**OSTF1, Osteoclast stimulating factor 1 in Chlorocebus sabaeus**

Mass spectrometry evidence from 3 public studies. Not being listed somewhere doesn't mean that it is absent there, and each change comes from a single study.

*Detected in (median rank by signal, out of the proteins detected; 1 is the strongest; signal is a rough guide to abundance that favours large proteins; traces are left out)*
• COS-7 cells	rank 1600 of 7900 (1 study)
• Vero E6 cells (Chlorocebus sabaeus with Severe acute respiratory syndrome coronavirus 2)	rank 2500 of 5300 (2 studies, 2300 to 2600)
• Vero E6 cells	rank 2700 of 6100 (1 study)